## USO1 General vesicular transport factor p115, Equus caballus

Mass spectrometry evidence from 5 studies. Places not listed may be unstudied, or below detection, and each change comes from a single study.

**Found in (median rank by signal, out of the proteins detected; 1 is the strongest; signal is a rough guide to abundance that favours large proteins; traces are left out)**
myofibroblasts  rank 250 of 3200 (1 study)
right atrium  rank 1100 of 4800 (1 study)
left atrium  rank 1100 of 4500 (1 study)
right ventricle  rank 1300 of 4600 (1 study)
left ventricle  rank 1400 of 4500 (1 study)
endometrium  rank 980 of 2000 (1 study)
deep digital flexor tendon  rank 2200 of 3900 (1 study)
articular cartilage  rank 2000 of 3000 (1 study)
superficial digital flexor tendon  rank 2600 of 4600 (1 study)
common digital extensor tendon  rank 2600 of 3800 (1 study)